Dhx57 (Putative ATP-dependent RNA helicase DHX57) in Mus musculus [Q6P5D3]

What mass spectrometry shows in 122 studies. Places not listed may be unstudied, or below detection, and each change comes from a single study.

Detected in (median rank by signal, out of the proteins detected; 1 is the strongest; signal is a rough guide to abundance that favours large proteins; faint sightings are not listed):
- MIN6 cells; no. 1200 of 8300 (1 study)
- naive CD4+ T cells; no. 920 of 4500 (1 study)
- cortical GFP-negative cells; no. 980 of 3900 (2 studies, 240 to 1700)
- cortical neurons (Mus musculus with West Nile virus); no. 1100 of 4800 (1 study)
- embryo head; no. 1900 of 7400 (1 study)
- visceral adipose tissue; no. 2100 of 8700 (1 study)
- GT1-7 cells; no. 1600 of 4200 (1 study)
- subcutaneous adipose tissue; no. 2400 of 8700 (1 study)
- primary neurons; no. 2600 of 9200 (1 study)
- brain endothelial cells; no. 2500 of 7200 (1 study)
- B cells; no. 2400 of 6800 (2 studies, 860 to 3900)
- activated B cells; no. 2600 of 7800 (2 studies, 2500 to 2800)
- forebrain excitatory neurons; no. 2100 of 4700 (1 study)
- lung fibroblasts; no. 2500 of 7100 (1 study)
- neocortex; no. 2200 of 5100 (1 study)
- calvaria; no. 2100 of 4600 (1 study)
- liver endothelial cells; no. 2100 of 4100 (1 study)
- mini-oocytes; no. 2700 of 6000 (1 study)
- cortical astrocytes; no. 2800 of 6500 (1 study)
- NSC-34 cells; no. 2800 of 6300 (1 study)
- cortical neurons; no. 2800 of 6000 (5 studies, 1000 to 4100)
- embryonic cerebral cortex; no. 3000 of 6200 (2 studies, 2300 to 3600)
- thoracic aorta; no. 3400 of 7900 (1 study)
- dorsal root ganglion; no. 3400 of 7900 (3 studies, 2600 to 3600)
- podocytes; no. 3300 of 7400 (1 study)
- striatum; no. 3400 of 7800 (3 studies, 2300 to 4900)
- KP-1 cells; no. 2300 of 3600 (1 study)
- pancreatic islets; no. 3600 of 8500 (2 studies, 3500 to 3800)
- hippocampal neurons; no. 3400 of 7300 (2 studies, 2100 to 4600)
- hippocampus; no. 3200 of 6600 (9 studies, middle half 2700 to 3400)
- testis; no. 3500 of 7200 (1 study)
- kidney; no. 3700 of 8200 (3 studies, 2900 to 5700)
- brain; no. 3400 of 6900 (9 studies, middle half 3000 to 3800)
- MH22a cells; no. 3300 of 6300 (1 study)
- glomeruli; no. 4100 of 9700 (1 study)
- prefrontal cortex; no. 3300 of 6300 (2 studies, 2800 to 3700)
- cerebral cortex; no. 3500 of 7000 (5 studies, 1200 to 4600)
- embryonic stem cells; no. 3500 of 7000 (4 studies, 2500 to 4900)
- thymus; no. 3800 of 7900 (2 studies, 2100 to 5400)
- embryonic fibroblasts; no. 3700 of 7700 (5 studies, 2800 to 5500)
- CGR8 cells; no. 3500 of 6000 (1 study)
- blood progenitor cells; no. 4100 of 8300 (1 study)
- spinal cord stem cell cultures; no. 4000 of 7700 (1 study)
- iKras PDAC cells; no. 3300 of 5100 (1 study)
- B16-F10 cells; no. 4000 of 7400 (1 study)
- microglia; no. 4000 of 7400 (3 studies, 3800 to 4800)
- pancreatic epithelial cells; no. 3400 of 5400 (1 study)
- spleen B cells; no. 3600 of 5900 (2 studies)
- fibroblasts; no. 4200 of 7900 (1 study)
- spinal cord macrophages; no. 4300 of 8400 (1 study)
- femur; no. 3800 of 6200 (1 study)
- bEnd.3 cells; no. 3600 of 5600 (1 study)
- Th2 cells; no. 4100 of 7200 (2 studies, 3900 to 4400)
- colon epithelial cells; no. 4400 of 7700 (1 study)
- pelvis; no. 3900 of 6100 (1 study)
- N9 microglia; no. 4000 of 6300 (1 study)
- liver sinusoidal endothelial cells; no. 4100 of 6500 (1 study)
- C2C12 cells; no. 4400 of 7200 (1 study)
- colon; no. 5000 of 9400 (2 studies, 4300 to 5700)
- T cells; no. 4500 of 7400 (1 study)
- muscle stem cells; no. 4300 of 6900 (1 study)
- spleen; no. 4700 of 8300 (3 studies, 2800 to 5200)
- bone marrow-derived macrophages; no. 4600 of 7200 (2 studies, 3800 to 5400)
- liver; no. 4800 of 7900 (5 studies, 4100 to 5400)
- tenocytes; no. 4300 of 6200 (1 study)
- ML-1 cells; no. 4600 of 7000 (1 study)
- anterior presomitic mesoderm; no. 4800 of 7500 (1 study)
- somites; no. 4900 of 7500 (1 study)
- thalamus; no. 5400 of 8800 (1 study)
- CD4+ T cells; no. 4900 of 7100 (1 study)
- posterior presomitic mesoderm; no. 5000 of 7400 (1 study)
- lung; no. 5900 of 9400 (2 studies, 5700 to 6200)
- kidney glomerulus; no. 5800 of 8800 (1 study)

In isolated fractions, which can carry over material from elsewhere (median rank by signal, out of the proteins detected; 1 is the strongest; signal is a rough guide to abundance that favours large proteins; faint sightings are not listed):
- neocortex, 80S ribosomes; no. 330 of 2200 (1 study)

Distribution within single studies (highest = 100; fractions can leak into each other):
- dorsal root ganglion 100, dorsal spinal cord 35

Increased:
- primary B cells from mouse lymph nodes, activated in culture; rapamycin vs no rapamycin, both with anti-IgM + anti-CD40 + IL-4: 2.2x (n=3)
- cytoplasmic fraction of livers from 3-month-old C57BL/6 mice; hepatocyte-specific Atg7 knockout vs control: 2.7x
- allograft tumors of mouse melanoma cells grown in C57BL/6 mice; Ndufs4 knockout vs non-targeting control: 1.4x (n=4)
- mouse MH22a hepatoma cells; tirapazamine-resistant subline (kept in 5 µM tirapazamine) vs parental line: 1.3x (n=3)
- oocyte-like cells (mini-oocytes) induced in culture from mouse embryonic stem cells vs fully grown oocytes collected from ovaries of mice; 4F mini-oocytes (day 21) vs in vivo fully grown oocytes: 4.2x (n=3)
- oocyte-like cells (mini-oocytes) induced in culture from mouse embryonic stem cells vs fully grown oocytes collected from ovaries of mice; 8F mini-oocytes (day 21) vs in vivo fully grown oocytes: 2.4x (n=3)
- neocortex lysate of CD-1 mice; E15.5 vs E14: 1.9x (n=3)
- spleen of C57BL/6J mice; 4 weeks vs 1 week of age: 2x (n=10)

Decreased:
- primary B cells from mouse lymph nodes, activated in culture; LPS + IL-4 stimulation vs naive: 8x (n=3)
- primary B cells from mouse lymph nodes; activated vs naive: 1.6x (n=3)
- B cells purified from lymph nodes of adult C57BL/6 mice; anti-IgM (40 h) vs naive: 1.5x (n=3)
- B cells purified from lymph nodes of adult C57BL/6 mice; anti-IgM + anti-CD40 (40 h) vs naive: 1.5x (n=3)
- brain of C57BL/6J mice; 4 weeks vs 1 week of age: 4.2x (n=9)
- mouse embryonic stem cells (E14TG2a) differentiated towards epiblast-like cells; 72 h of epiblast-like cell induction vs untreated: 1.7x (n=4)
- intestinal epithelial cells isolated from the colon of mice; wild-type Citrobacter rodentium infection vs uninfected: 1.5x (n=2)
- kidney of C57BL/6J mice; 4 weeks vs 1 week of age: 2.6x (n=10)
- back skin of adult mice; imiquimod with vehicle gel vs vehicle gel only: 1.6x (n=6)

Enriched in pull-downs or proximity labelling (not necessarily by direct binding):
- affinity pull-downs from cultured mouse cells; FUS pull-down vs control pull-down: 5.7x (n=4)
- co-immunoprecipitations from mouse N2A cells expressing HA-tagged human SFPQ variants or empty vector; wild-type SFPQ pull-down vs empty vector: 2.1x (n=4)
- co-immunoprecipitations from mouse N2A cells expressing HA-tagged human SFPQ variants or empty vector; altSFPQ pull-down vs empty vector: 2.4x (n=4)
- co-immunoprecipitations from mouse N2A cells expressing HA-tagged human SFPQ variants or empty vector; NLS-truncated SFPQ pull-down vs empty vector: 2.2x (n=4)
- co-immunoprecipitations from mouse N2A cells expressing HA-tagged human SFPQ variants or empty vector; NLS-truncated SFPQ pull-down vs empty vector, both under oxidative stress: 2.1x (n=4)
- streptavidin pull-downs with biotinylated RNA oligonucleotides from lysate of mouse NSC-34 cells; Biotin-pd7SK pull-down vs scrambled Biotin-scr control: 2.9x (n=3)

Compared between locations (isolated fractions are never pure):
- Mus musculus; GFP-positive interneurons vs GFP-negative cells, both from sham mice: 4.1x lower (n=6)
- Mus musculus; dorsal spinal cord vs dorsal root ganglia: 2.8x lower (n=6)
- mouse neural stem cells; nucleus vs cytosol: 3x lower (n=4)

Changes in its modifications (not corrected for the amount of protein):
- S128 phosphorylation (Q6P5D3): mouse Ba/F3 pro-B cells expressing JAK2 V617F; MEK inhibitor vs DMSO: 1.8x higher (n=4)
- S128 phosphorylation (Q6P5D3): mouse Ba/F3 pro-B cells expressing JAK2 V617F; Ybx1 shRNA knockdown vs non-targeting shRNA: 1.6x higher (n=4)
- S301 phosphorylation (Q6P5D3): mouse Ba/F3 pro-B cells expressing JAK2; JAK2 V617F vs wild-type JAK2, both untreated: quantified only in WT untreated (n=4)
- S301 phosphorylation (Q6P5D3): mouse Ba/F3 pro-B cells expressing JAK2; EPO vs untreated, wild-type JAK2: quantified only in WT untreated (n=4)
- S301 phosphorylation (Q6P5D3): mouse Ba/F3 pro-B cells expressing JAK2; ruxolitinib and EPO vs EPO alone, wild-type JAK2: quantified only in WT RUX+EPO (n=4)
- S43 phosphorylation (Q6P5D3): cultured hippocampal neurons from mouse embryos (DIV21); high KCl (56 mM, 5 min) vs low KCl (5.6 mM, 5 min): 2.4x higher (n=4)